RNH1 Ribonuclease/angiogenin inhibitor 1, Chlorocebus sabaeus

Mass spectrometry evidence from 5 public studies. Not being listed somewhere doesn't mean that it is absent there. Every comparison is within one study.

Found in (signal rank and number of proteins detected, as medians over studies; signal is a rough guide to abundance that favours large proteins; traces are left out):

- COS-7 cells — #290 of 7900 (1 study)
- Vero E6 cells — #570 of 5100 (2 studies, 430 to 710)
- Vero E6 cells (Chlorocebus sabaeus with Severe acute respiratory syndrome coronavirus 2) — #730 of 4300 (4 studies, 540 to 1200)